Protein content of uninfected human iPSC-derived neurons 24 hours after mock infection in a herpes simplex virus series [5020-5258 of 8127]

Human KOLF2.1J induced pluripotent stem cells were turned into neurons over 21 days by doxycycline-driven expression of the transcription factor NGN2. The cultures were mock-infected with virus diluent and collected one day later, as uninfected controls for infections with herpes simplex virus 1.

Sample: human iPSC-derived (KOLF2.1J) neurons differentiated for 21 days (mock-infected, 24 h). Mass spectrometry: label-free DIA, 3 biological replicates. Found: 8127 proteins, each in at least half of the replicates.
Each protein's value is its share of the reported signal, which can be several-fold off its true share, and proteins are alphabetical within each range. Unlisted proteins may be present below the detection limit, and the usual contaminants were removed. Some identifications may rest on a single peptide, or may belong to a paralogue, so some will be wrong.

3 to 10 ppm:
Gene	Name
ABCB8	Mitochondrial potassium channel ATP-binding subunit
ABTB3	Ankyrin repeat- and BTB/POZ domain-containing protein 3
ADAM9	Disintegrin and metalloproteinase domain-containing protein 9
AFG2B	ATPase family gene 2 protein homolog B
AKAP8	A-kinase anchor protein 8
ANK1	Ankyrin-1
APLP1	Amyloid beta precursor like protein 1
ARB2A	Cotranscriptional regulator ARB2A
ARSF	Arylsulfatase F
ATG2A	Autophagy-related protein 2 homolog A
ATM	Serine-protein kinase ATM
ATP11B	Phospholipid-transporting ATPase IF
ATP5IF1	ATPase inhibitor, mitochondrial
ATP5PF	ATP synthase peripheral stalk subunit F6, mitochondrial
BLTP3B	Bridge-like lipid transfer protein family member 3B
BNIP1	Vesicle transport protein SEC20
CAMKK1	Calcium/calmodulin-dependent protein kinase kinase 1
CBR4	3-oxoacyl-[acyl-carrier-protein] reductase
CCDC9	Coiled-coil domain-containing protein 9
CDC40	Pre-mRNA-processing factor 17
CEND1	Cell cycle exit and neuronal differentiation protein 1
CFAP298	Cilia- and flagella-associated protein 298
CFAP410	Cilia- and flagella-associated protein 410
CHD3	Chromodomain-helicase-DNA-binding protein 3
CHMP2B	Charged multivesicular body protein 2b
CHRNA3	Neuronal acetylcholine receptor subunit alpha-3
CLN5	Bis(monoacylglycero)phosphate synthase CLN5
CMTM3	CKLF-like MARVEL transmembrane domain-containing protein 3
CNNM3	Metal transporter CNNM3
COQ3	Ubiquinone biosynthesis O-methyltransferase, mitochondrial
COX7B	Cytochrome c oxidase subunit 7B, mitochondrial
CPTP	Ceramide-1-phosphate transfer protein
CSTPP1	Centriolar satellite-associated tubulin polyglutamylase complex regulator 1
CUX1	Protein CASP
CYP20A1	Cytochrome P450 20A1
DECR2	Peroxisomal 2,4-dienoyl-CoA reductase [(3E)-enoyl-CoA-producing]
DHODH	Dihydroorotate dehydrogenase (quinone), mitochondrial
DHRS1	Dehydrogenase/reductase SDR family member 1
DHX35	Probable ATP-dependent RNA helicase DHX35
DHX40	Probable ATP-dependent RNA helicase DHX40
DLL3	Delta-like protein 3
DNAJC2	DnaJ homolog subfamily C member 2
DOHH	Deoxyhypusine hydroxylase
DOLK	Dolichol kinase
DPH2	2-(3-amino-3-carboxypropyl)histidine synthase subunit 2
DVL2/DVL3	Segment polarity protein dishevelled homolog DVL-2
EGFLAM	Pikachurin
ENTPD6	Ectonucleoside triphosphate diphosphohydrolase 6
EP400	E1A-binding protein p400
EXT1	Exostosin-1
F8A1	40-kDa huntingtin-associated protein
FAM110B	Protein FAM110B
FAM118B	Protein FAM118B
FAM171A1	Protein FAM171A1
FBXO38	F-box only protein 38
FGD1	FYVE, RhoGEF and PH domain-containing protein 1
FHIP1B	FHF complex subunit HOOK-interacting protein 1B
FN1	Fibronectin
FNBP4	Formin-binding protein 4
FRMD5	FERM domain-containing protein 5
FSAF1	40S small subunit processome assembly factor 1
GAB2	GRB2-associated-binding protein 2
GABRG2	Gamma-aminobutyric acid receptor subunit gamma-2
GEMIN6	Gem-associated protein 6
GHDC	GH3 domain-containing protein
GNL2	Nucleolar GTP-binding protein 2
GOLGA4	Golgin subfamily A member 4
GPKOW	G-patch domain and KOW motifs-containing protein
GRIK3	Glutamate receptor ionotropic, kainate 3
GTF2A2	Transcription initiation factor IIA subunit 2
GTPBP6	Putative GTP-binding protein 6
HACE1	E3 ubiquitin-protein ligase HACE1
HEBP1	Heme-binding protein 1
HEXIM1	Protein HEXIM1
HMGN5	High mobility group nucleosome-binding domain-containing protein 5
HS3ST3A1/HS3ST3B1/HS3ST6	Heparan sulfate glucosamine 3-O-sulfotransferase 3A1
HSD17B11	Estradiol 17-beta-dehydrogenase 11
HSPB1	Heat shock protein beta-1
IFT122	Intraflagellar transport protein 122 homolog
INF2	Inverted formin-2
INHBE	Inhibin beta E chain
INTS10	Integrator complex subunit 10
INTS4	Integrator complex subunit 4
ITGA6	Integrin alpha-6
KAT7	Histone acetyltransferase KAT7
KCNH2/KCNH6	Voltage-gated inwardly rectifying potassium channel KCNH2
KCNMA1	Calcium-activated potassium channel subunit alpha-1
KDM1B	Lysine-specific histone demethylase 2
KDM5C	Lysine-specific demethylase 5C
KIAA1586	E3 SUMO-protein ligase KIAA1586
KLC3	Kinesin light chain 3
KLHDC8B	Kelch domain-containing protein 8B
LAMC1	Laminin subunit gamma-1
LCOR	Ligand-dependent corepressor
LIPE	Hormone-sensitive lipase
LMO3	LIM domain only protein 3
LPCAT2	Lysophosphatidylcholine acyltransferase 2
LRCH4	Leucine-rich repeat and calponin homology domain-containing protein 4
LRRC49	Leucine-rich repeat-containing protein 49
LRRC8C	Volume-regulated anion channel subunit LRRC8C
LYRM1	LYR motif-containing protein 1
MAD2L1	Mitotic spindle assembly checkpoint protein MAD2A
MANBA	Beta-mannosidase
MAP3K4	Mitogen-activated protein kinase kinase kinase 4
MAPKAPK2	MAP kinase-activated protein kinase 2
MDK	Midkine
MED16	Mediator of RNA polymerase II transcription subunit 16
METTL1	tRNA (guanine-N(7)-)-methyltransferase
METTL21A	Protein N-lysine methyltransferase METTL21A
MFAP1	Microfibrillar-associated protein 1
MGAT5	Alpha-1,6-mannosylglycoprotein 6-beta-N-acetylglucosaminyltransferase A
MIB1	E3 ubiquitin-protein ligase MIB1
MINDY1	Ubiquitin carboxyl-terminal hydrolase MINDY-1
MRI1	Methylthioribose-1-phosphate isomerase
MSANTD2	Myb/SANT-like DNA-binding domain-containing protein 2
MT-ND3	NADH-ubiquinone oxidoreductase chain 3
MTCL2	Microtubule cross-linking factor 2
MTHFD2L	Bifunctional methylenetetrahydrofolate dehydrogenase/cyclohydrolase 2, mitochondrial
NABP2	SOSS complex subunit B1
NAP1L5	Nucleosome assembly protein 1-like 5
NCAPG	Condensin complex subunit 3
NCBP2AS2	Protein NCBP2AS2
NCS1	Neuronal calcium sensor 1
NDC1	Nucleoporin NDC1
NDRG2	Protein NDRG2
NDUFA1	NADH dehydrogenase [ubiquinone] 1 alpha subcomplex subunit 1
NKX6-1	Homeobox protein Nkx-6.1
NMT2	Glycylpeptide N-tetradecanoyltransferase 2
NOL4L	Nucleolar protein 4-like
NYAP1	Neuronal tyrosine-phosphorylated phosphoinositide-3-kinase adapter 1
ORMDL3	ORM1-like protein 3
P3H1	Prolyl 3-hydroxylase 1
PARD6G	Partitioning defective 6 homolog gamma
PARS2	Probable proline--tRNA ligase, mitochondrial
PDZD11	PDZ domain-containing protein 11
PEG10	Retrotransposon-derived protein PEG10
PHKA2	Phosphorylase b kinase regulatory subunit alpha, liver isoform
PHRF1	PHD and RING finger domain-containing protein 1
PIH1D1	PIH1 domain-containing protein 1
PISD	Phosphatidylserine decarboxylase proenzyme, mitochondrial
PLEKHH3	Pleckstrin homology domain-containing family H member 3
POLR1G	DNA-directed RNA polymerase I subunit RPA34
POLR3A	DNA-directed RNA polymerase III subunit RPC1
POMGNT1	Protein O-linked-mannose beta-1,2-N-acetylglucosaminyltransferase 1
POMT2	Protein O-mannosyl-transferase 2
PORCN	Protein-serine O-palmitoleoyltransferase porcupine
PPFIBP1/PPFIBP2	Liprin-beta-1
PPHLN1	Periphilin-1
PPP1R17	Protein phosphatase 1 regulatory subunit 17
PPP1R1C	Protein phosphatase 1 regulatory subunit 1C
PPP1R3E	Protein phosphatase 1 regulatory subunit 3E
PRICKLE2	Prickle-like protein 2
PRMT6	Protein arginine N-methyltransferase 6
PRSS23	Serine protease 23
PTMA	Prothymosin alpha
PTPN2	Tyrosine-protein phosphatase non-receptor type 2
RAB39A	Ras-related protein Rab-39A
RAB40B/RAB40C	Ras-related protein Rab-40B
RAB6D/RAB6C	Ras-related protein Rab-6D
RANBP17	Ran-binding protein 17
RARS2	Probable arginine--tRNA ligase, mitochondrial
RBBP6	E3 ubiquitin-protein ligase RBBP6
RBM28	RNA-binding protein 28
RC3H1	Roquin-1
RELA	Transcription factor p65
RIC1	Guanine nucleotide exchange factor subunit RIC1
RIMS4	Regulating synaptic membrane exocytosis protein 4
RNF150	RING finger protein 150
RNF31	E3 ubiquitin-protein ligase RNF31
RPP25	Ribonuclease P protein subunit p25
RPS6KC1	Ribosomal protein S6 kinase delta-1
RRAS	Ras-related protein R-Ras
RRP9	U3 small nucleolar RNA-interacting protein 2
SAMD8	Sphingomyelin synthase-related protein 1
SBNO1	Protein strawberry notch homolog 1
SCN2A	Sodium channel protein type 2 subunit alpha
SCPEP1	Retinoid-inducible serine carboxypeptidase
SEMA3E	Semaphorin-3E
SEMA4G	Semaphorin-4G
SFSWAP	Splicing factor, suppressor of white-apricot homolog
SFXN4	Sideroflexin-4
SGF29	SAGA-associated factor 29
SGPP1	Sphingosine-1-phosphate phosphatase 1
SGSM2	Small G protein signaling modulator 2
SH3GL3	Endophilin-A3
SIK3	Serine/threonine-protein kinase SIK3
SIPA1L3	Signal-induced proliferation-associated 1-like protein 3
SIRT1	NAD-dependent protein deacetylase sirtuin-1
SIRT6	NAD-dependent protein deacylase sirtuin-6
SLC17A5	Sialin
SLC20A2/SLC20A1	Sodium-dependent phosphate transporter 2
SLC25A33	Solute carrier family 25 member 33
SLC30A6	Zinc transporter 6
SLC35E1	Solute carrier family 35 member E1
SLMAP	Sarcolemmal membrane-associated protein
SMARCAL1	SWI/SNF-related matrix-associated actin-dependent regulator of chromatin subfamily A-like protein 1
SMNDC1	Survival of motor neuron-related-splicing factor 30
SNAP29	Synaptosomal-associated protein 29
SPATS2	Spermatogenesis-associated serine-rich protein 2
SPINT2	Kunitz-type protease inhibitor 2
SPR	Sepiapterin reductase
SPTBN4	Spectrin beta chain, non-erythrocytic 4
STX8	Syntaxin-8
TADA2B	Transcriptional adapter 2-beta
TANGO6	Transport and Golgi organization protein 6 homolog
TCEAL5/TCEAL3	Transcription elongation factor A protein-like 5
TJP2	Tight junction protein 2
TMEM167B	Protein kish-B
TMEM19	Transmembrane protein 19
TMEM200A	Transmembrane protein 200A
TMEM223	Transmembrane protein 223
TMEM263	Transmembrane protein 263
TMEM9	Proton-transporting V-type ATPase complex assembly regulator TMEM9
TRAFD1	TRAF-type zinc finger domain-containing protein 1
TRMT2A	tRNA (uracil-5-)-methyltransferase homolog A
TSPYL5	Testis-specific Y-encoded-like protein 5
TTC13	Tetratricopeptide repeat protein 13
TTC27	Tetratricopeptide repeat protein 27
TTI1	TELO2-interacting protein 1 homolog
TTPAL	Alpha-tocopherol transfer protein-like
TUB	Tubby protein homolog
TXN2	Thioredoxin, mitochondrial
TYW5	tRNA wybutosine-synthesizing protein 5
UBE2E1	Ubiquitin-conjugating enzyme E2 E1
UBE2H	Ubiquitin-conjugating enzyme E2 H
UBE3B	Ubiquitin-protein ligase E3B
UBR7	Putative E3 ubiquitin-protein ligase UBR7
UNC5B	Netrin receptor UNC5B
UPRT	Uracil phosphoribosyltransferase homolog
URB2	Unhealthy ribosome biogenesis protein 2 homolog
UTP14A	U3 small nucleolar RNA-associated protein 14 homolog A
WWP1/WWP2	NEDD4-like E3 ubiquitin-protein ligase WWP1
XKR6	XK-related protein 6
ZFAND2B	AN1-type zinc finger protein 2B
ZFYVE19	Abscission/NoCut checkpoint regulator
ZGPAT	Zinc finger CCCH-type with G patch domain-containing protein
ZNF445	Zinc finger protein 445
ZNF618	Zinc finger protein 618
ZPR1	Zinc finger protein ZPR1